Title: Gallus gallus VWF (von Willebrand factor) [E1C6J4]

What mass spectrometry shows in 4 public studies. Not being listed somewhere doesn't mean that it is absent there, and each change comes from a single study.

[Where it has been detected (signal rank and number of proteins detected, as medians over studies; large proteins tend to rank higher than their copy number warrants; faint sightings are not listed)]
bursa of Fabricius (Gallus gallus with Reticuloendotheliosis virus); no. 160 of 5600 (1 study)
blood plasma; no. 170 of 660 (1 study)
liver; no. 3500 of 5300 (1 study)

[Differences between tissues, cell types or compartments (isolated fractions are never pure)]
Gallus gallus embryo cells | migrasomes (collagen) vs cell body | 3× higher (n=3)
Gallus gallus embryo cells | migrasomes (trypsin) vs cell body | 3.4× higher (n=2)